LOC100280155, Phospholipase D, Zea mays [K7VQG5]

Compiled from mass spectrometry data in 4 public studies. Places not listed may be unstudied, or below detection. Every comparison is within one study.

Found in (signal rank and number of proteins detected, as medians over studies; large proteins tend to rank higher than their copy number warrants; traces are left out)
- leaf [#360 of 1400 (2 studies, 240 to 490)]
- root (Zea mays with Herbaspirillum seropedicae) [#360 of 1000 (1 study)]
- root [#400 of 1000 (3 studies, 98 to 430)]

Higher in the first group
- PEG osmotic stress vs control in sensitive line — leaves of popcorn maize seedlings of the osmotic-sensitive inbred line 1877-3 — 3.3× (n=3)